**5577910, Ribonucloprotein, Aedes aegypti [Q1HQW0]**

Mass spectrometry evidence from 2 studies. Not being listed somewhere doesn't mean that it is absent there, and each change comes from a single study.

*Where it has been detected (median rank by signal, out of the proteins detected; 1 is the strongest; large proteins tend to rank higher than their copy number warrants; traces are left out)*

- Aag-2 cells (Aedes aegypti with Chikungunya virus)  no. 690 of 1300 (1 study)
- Aag-2 cells  no. 920 of 1400 (1 study)
- testis (Aedes aegypti with Wolbachia pipientis)  no. 1500 of 2400 (1 study)